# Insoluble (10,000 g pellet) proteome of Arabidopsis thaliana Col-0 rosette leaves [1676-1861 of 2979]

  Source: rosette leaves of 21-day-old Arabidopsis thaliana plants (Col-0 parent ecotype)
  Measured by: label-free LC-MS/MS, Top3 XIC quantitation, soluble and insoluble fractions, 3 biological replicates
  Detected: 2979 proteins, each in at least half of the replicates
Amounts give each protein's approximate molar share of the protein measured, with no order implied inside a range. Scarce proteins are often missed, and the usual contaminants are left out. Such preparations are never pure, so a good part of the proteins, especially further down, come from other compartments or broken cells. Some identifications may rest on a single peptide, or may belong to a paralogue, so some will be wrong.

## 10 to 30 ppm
gene	protein_name	known_location
CYP73A5	Trans-cinnamate 4-monooxygenase	membrane
ERDJ2B	DnaJ protein ERDJ2B	endoplasmic reticulum
IPMS1	2-isopropylmalate synthase 1, chloroplastic	plastid and chloroplast
PYR4	Dihydroorotase, mitochondrial	mitochondrion
rpl22	Large ribosomal subunit protein uL22c	plastid and chloroplast
SAP130B	Spliceosome-associated protein 130 B	nucleus

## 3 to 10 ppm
gene	name	known_location
ACP3	Acyl carrier protein 3, chloroplastic	plastid and chloroplast
ACT2	Actin-2	cytoplasm and cytoskeleton
ACX4	Acyl-coenzyme A oxidase 4, peroxisomal	glyoxysome and peroxisome
ADNT1	Mitochondrial adenine nucleotide transporter ADNT1	mitochondrion
AGO1	Protein argonaute 1	cytoplasm
AIP1-2	Actin-interacting protein 1-2	
AL6	PHD finger protein ALFIN-LIKE 6	nucleus
ALDH10A9	Aminoaldehyde dehydrogenase ALDH10A9, peroxisomal	peroxisome
AP2M	AP-2 complex subunit mu	cell membrane and membrane
APS3	ATP-sulfurylase 3, chloroplastic	plastid and chloroplast
ARC6	Protein ACCUMULATION AND REPLICATION OF CHLOROPLASTS 6, chloroplastic	plastid and chloroplast
At1g06650	1-aminocyclopropane-1-carboxylate oxidase homolog 3	
At1g06900	Nardilysin-like	
At1g33170	Probable methyltransferase PMT18	endoplasmic reticulum
At1g65010	Putative WEB family protein At1g65010, chloroplastic	plastid and chloroplast
At1g67900	BTB/POZ domain-containing protein At1g67900	
At2g26730	Probable inactive receptor kinase At2g26730	membrane
At2g28720	Histone H2B.3	nucleus and chromosome
At2g44050	6,7-dimethyl-8-ribityllumazine synthase, chloroplastic	plastid and chloroplast
At3g06035	Uncharacterized GPI-anchored protein At3g06035	cell membrane
At3g13160	Small ribosomal subunit protein mS79 (rPPR3b)	mitochondrion
At3g22845	Transmembrane emp24 domain-containing protein p24beta3	Golgi
At4g00165	Putative lipid-binding protein At4g00165	secreted
At4g08350	Putative transcription elongation factor SPT5 homolog 1	nucleus
At4g08520	Coatomer subunit zeta-3	cytoplasm and Golgi
At4g13780	Methionine--tRNA ligase, cytoplasmic	cytoplasm and cytosol
At4g24780	Probable pectate lyase 18	
At5g08650	Translation factor GUF1 homolog, chloroplastic	plastid and chloroplast
At5g14430	Probable methyltransferase PMT9	Golgi
At5g16450	Putative 4-hydroxy-4-methyl-2-oxoglutarate aldolase 2	
At5g39410	Probable mitochondrial saccharopine dehydrogenase-like oxidoreductase At5g39410	mitochondrion
At5g42850	Thioredoxin-like protein Clot	
At5g47540	Putative MO25-like protein At5g47540	
At5g64460	Phosphoglycerate mutase-like protein 1	
AXS1	UDP-D-apiose/UDP-D-xylose synthase 1	cytoplasm
BASS2	Sodium/pyruvate cotransporter BASS2, chloroplastic	membrane and plastid
BCA5	Beta carbonic anhydrase 5, chloroplastic	plastid and chloroplast
BGAL1	Beta-galactosidase 1	secreted and extracellular space
BIP2	Heat shock 70 kDa protein BIP2	endoplasmic reticulum and nucleus
BOLA4	Protein BOLA4, chloroplastic/mitochondrial	plastid and chloroplast
BPG2	GTP-binding protein BRASSINAZOLE INSENSITIVE PALE GREEN 2, chloroplastic	plastid and chloroplast
CAND1	Cullin-associated NEDD8-dissociated protein 1	
CBSDUF1	DUF21 domain-containing protein At4g14240	membrane
CCD4	Probable carotenoid cleavage dioxygenase 4, chloroplastic	plastid and chloroplast
CDA1	Cytidine deaminase 1	
CER26	Protein ECERIFERUM 26	cytoplasm and cytosol
CHLI2	Magnesium-chelatase subunit ChlI-2, chloroplastic	plastid and chloroplast
COG4	Conserved oligomeric Golgi complex subunit 4	Golgi
CPK21	Calcium-dependent protein kinase 21	cell membrane
CRR6	Protein CHLORORESPIRATORY REDUCTION 6, chloroplastic	plastid and chloroplast
CRT3	Calreticulin-3	endoplasmic reticulum
CSE	Caffeoylshikimate esterase	cell membrane
CXE7	Probable carboxylesterase 7	
CYC1-1	Cytochrome c1 1, heme protein, mitochondrial	mitochondrion
CYCLASE1	Cyclase-like protein 1	secreted and extracellular space
CYP98A3	Cytochrome P450 98A3	membrane
DJ1A	Protein DJ-1 homolog A	cytoplasm and cytosol
DJ1B	Protein DJ-1 homolog B	plastid and chloroplast
DJ1F	DJ-1 protein homolog F	
DRP3B	Dynamin-related protein 3B	mitochondrion and peroxisome
EIF(ISO)4G2	Eukaryotic translation initiation factor isoform 4G-2	
EIF4G	Eukaryotic translation initiation factor 4G	
EXL3	Protein EXORDIUM-like 3	secreted and extracellular space
FDH	3-ketoacyl-CoA synthase 10	endoplasmic reticulum
FER3	Ferritin-3, chloroplastic	plastid and chloroplast
FER4	Ferritin-4, chloroplastic	plastid and chloroplast
FH	Frataxin, mitochondrial	mitochondrion
FIB1	rRNA 2'-O-methyltransferase fibrillarin 1	nucleus and nucleolus
FKBP15-1	Peptidyl-prolyl cis-trans isomerase FKBP15-1	endoplasmic reticulum
FKBP53	Peptidyl-prolyl cis-trans isomerase FKBP53	nucleus
FLA7	Fasciclin-like arabinogalactan protein 7	cell membrane
FLK	Flowering locus K homology domain	nucleus and cytoplasm
FLN1	Fructokinase-like 1, chloroplastic	plastid and chloroplast
FTSHI2	Probable inactive ATP-dependent zinc metalloprotease FTSHI 2, chloroplastic	plastid and chloroplast
FTSHI4	Probable inactive ATP-dependent zinc metalloprotease FTSHI 4, chloroplastic	plastid and chloroplast
FTSHI5	Probable inactive ATP-dependent zinc metalloprotease FTSHI 5, chloroplastic	plastid and chloroplast
FUM2	Fumarate hydratase 2	cytoplasm and cytosol
G6PD1	Glucose-6-phosphate 1-dehydrogenase 1, chloroplastic	plastid and chloroplast
GAE6	UDP-glucuronate 4-epimerase 6	Golgi
GAL1	Galactokinase	
GAUT8	Galacturonosyltransferase 8	Golgi
GC1	Epimerase family protein SDR39U1 homolog, chloroplastic	plastid and chloroplast
GC5	Golgin candidate 5	Golgi and cytoplasm
GGH2	Gamma-glutamyl hydrolase 2	vacuole and secreted
GGR	Heterodimeric geranylgeranyl pyrophosphate synthase small subunit, chloroplastic	plastid and chloroplast
GLN1-1	Glutamine synthetase cytosolic isozyme 1-1	cytoplasm
GLN1-2	Glutamine synthetase cytosolic isozyme 1-2	cytoplasm
GLY3	Persulfide dioxygenase ETHE1 homolog, mitochondrial	mitochondrion
GPT1	Glucose-6-phosphate/phosphate translocator 1, chloroplastic	plastid and chloroplast
HAT	Zinc finger BED domain-containing protein DAYSLEEPER	nucleus
HOP1	Hsp70-Hsp90 organizing protein 1	cytoplasm and nucleus
IMPA1	Importin subunit alpha-1	nucleus
IPS1	Inositol-3-phosphate synthase isozyme 1	cytoplasm and cytosol
KAKU4	Protein KAKU4	nucleus
KAT1	3-ketoacyl-CoA thiolase 1, peroxisomal	peroxisome
KDSA1	2-dehydro-3-deoxyphosphooctonate aldolase 1	cytoplasm
LACS6	Long chain acyl-CoA synthetase 6, peroxisomal	peroxisome and glyoxysome membrane
LACS8	Long chain acyl-CoA synthetase 8	
LARP6B	La-related protein 6B	nucleus
LPA2	Protein LPA2	plastid and chloroplast
LPA3	Protein LPA3	plastid and chloroplast
LPAT2	1-acyl-sn-glycerol-3-phosphate acyltransferase 2	endoplasmic reticulum
MBP1	Myrosinase-binding protein 1	
MKK2	Mitogen-activated protein kinase kinase 2	
MMT1	Methionine S-methyltransferase	cytoplasm
MOS11	Protein MODIFIER OF SNC1 11	nucleus and nucleoplasm
MRS2-11	Magnesium transporter MRS2-11, chloroplastic	plastid and chloroplast
MTN1	5'-methylthioadenosine nucleosidase	
MURE	UDP-N-acetylmuramoyl-L-alanyl-D-glutamate--2,6-diaminopimelate ligase MurE homolog, chloroplastic	plastid and chloroplast
NDA1	Internal alternative NAD(P)H-ubiquinone oxidoreductase A1, mitochondrial	mitochondrion and peroxisome
ndhJ	NAD(P)H-quinone oxidoreductase subunit J, chloroplastic	plastid and chloroplast
NMT3	Phosphoethanolamine N-methyltransferase 3	cytoplasm
NTRC	NADPH-dependent thioredoxin reductase 3	plastid and chloroplast
ORP3C	Oxysterol-binding protein-related protein 3C	
ORRM6	Organelle RRM domain-containing protein 6, chloroplastic	plastid and chloroplast
OST1B	Dolichyl-diphosphooligosaccharide--protein glycosyltransferase subunit 1B	endoplasmic reticulum
PAL1	Phenylalanine ammonia-lyase 1	cytoplasm
PAP9	Probable plastid-lipid-associated protein 9, chloroplastic	plastid and chloroplast
PCMP-H29	Pentatricopeptide repeat-containing protein At2g41080	
PCR1	Protein PLANT CADMIUM RESISTANCE 1	cell membrane
PDCB2	PLASMODESMATA CALLOSE-BINDING PROTEIN 2	cell membrane and cell junction
PDCB4	PLASMODESMATA CALLOSE-BINDING PROTEIN 4	cell membrane and cell junction
PDF2.2	Defensin-like protein 2	secreted
PECT1	Ethanolamine-phosphate cytidylyltransferase	mitochondrion
PMDH1	Malate dehydrogenase 1, peroxisomal	peroxisome
PME1	Pectinesterase 1	secreted and cell wall
PME44	Probable pectinesterase/pectinesterase inhibitor 44	secreted and cell wall
PRF3	Profilin-3	cytoplasm and cytoskeleton
PRP19A	Pre-mRNA-processing factor 19 homolog 1	nucleus
PSAT2	Phosphoserine aminotransferase 2, chloroplastic	plastid and chloroplast
PSL4	Glucosidase 2 subunit beta	endoplasmic reticulum
PSP	Phosphoserine phosphatase, chloroplastic	plastid and chloroplast
PTAC14	Protein PLASTID TRANSCRIPTIONALLY ACTIVE 14	plastid and chloroplast
PUX5	Plant UBX domain-containing protein 5	
PYD1	Dihydropyrimidine dehydrogenase (NADP(+)), chloroplastic	plastid and chloroplast
RABA4B	Ras-related protein RABA4b	early endosome membrane and Golgi
RABD2C	Ras-related protein RABD2c	cell membrane and Golgi
RABG3F	Ras-related protein RABG3f	endosome membrane and vacuole
RABH1B	Ras-related protein RABH1b	Golgi and cytoplasm
RBP45A	Polyadenylate-binding protein RBP45A	nucleus
RER1B	Protein RER1B	membrane
RH37	DEAD-box ATP-dependent RNA helicase 37	
RH47	DEAD-box ATP-dependent RNA helicase 47, mitochondrial	mitochondrion
RPL18AD	Large ribosomal subunit protein eL20w	
RPL27B	Large ribosomal subunit protein eL27y	
rpoC2	DNA-directed RNA polymerase subunit beta''	plastid and chloroplast
RPP3A	Large ribosomal subunit protein P3z	
RPP3B	Large ribosomal subunit protein P3y	
RPS26A	Small ribosomal subunit protein eS26y	
RS2Z32	Serine/arginine-rich splicing factor RS2Z32	nucleus
SCY1	Preprotein translocase subunit SCY1, chloroplastic	plastid and chloroplast
SDH6	Succinate dehydrogenase subunit 6, mitochondrial	mitochondrion
SDH7B	Succinate dehydrogenase subunit 7B, mitochondrial	mitochondrion
SEC5A	Exocyst complex component SEC5A	cytoplasm and cytosol
SEOB	Protein SIEVE ELEMENT OCCLUSION B	
SG1	protein SLOW GREEN 1, chloroplastic	plastid and chloroplast
SHM2	Serine hydroxymethyltransferase 2, mitochondrial	mitochondrion
SKL2	Probable inactive shikimate kinase like 2, chloroplastic	plastid and chloroplast
SPT16	FACT complex subunit SPT16	nucleus and chromosome
SQD1	UDP-sulfoquinovose synthase, chloroplastic	plastid and chloroplast
SS4	Probable starch synthase 4, chloroplastic/amyloplastic	plastid and chloroplast
SSRP1	FACT complex subunit SSRP1	nucleus and chromosome
STR2	Thiosulfate/3-mercaptopyruvate sulfurtransferase 2	cytoplasm
SYNO	Asparagine--tRNA ligase, chloroplastic/mitochondrial	plastid and chloroplast
TAT	Tyrosine aminotransferase	
TIC21	Protein TIC 21, chloroplastic	plastid and chloroplast
TOM2A	Tobamovirus multiplication protein 2A	vacuole
TPR4	Topless-related protein 4	nucleus
TRM112A	Multifunctional methyltransferase subunit TRM112 homolog A	
UBP12	Ubiquitin C-terminal hydrolase 12	
UBP6	Ubiquitin carboxyl-terminal hydrolase 6	
UGT88A1	UDP-glycosyltransferase 88A1	
UPF1	Regulator of nonsense transcripts 1 homolog	cytoplasm and p-body
UREG	Urease accessory protein G	
VEP1	3-oxo-Delta(4,5)-steroid 5-beta-reductase	
VHA-a2	V-type proton ATPase subunit a2	vacuole
WDL4	Protein WVD2-like 4	cytoplasm and cytoskeleton
XK1	D-ribulose kinase	plastid and chloroplast
XXT2	Xyloglucan 6-xylosyltransferase 2	Golgi
ycf2-A	Protein Ycf2	plastid and chloroplast